Homo sapiens PSG8 – Pregnancy-specific beta-1-glycoprotein 8

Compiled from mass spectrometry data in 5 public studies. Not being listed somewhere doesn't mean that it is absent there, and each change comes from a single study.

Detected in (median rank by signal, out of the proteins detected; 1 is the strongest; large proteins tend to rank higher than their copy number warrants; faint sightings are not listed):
thoracic aorta; #1100 of 6800 (1 study)
decidua; #900 of 1900 (1 study)
chorionic villi; #860 of 1500 (1 study)

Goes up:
human A431 epidermoid carcinoma cells | gefitinib (48 h) vs untreated, both with control siRNA | 2× (n=3)
albumin-depleted amniotic fluid from pregnant women | about 31-33 weeks vs about 20 weeks of gestation | 2.1× (n=7)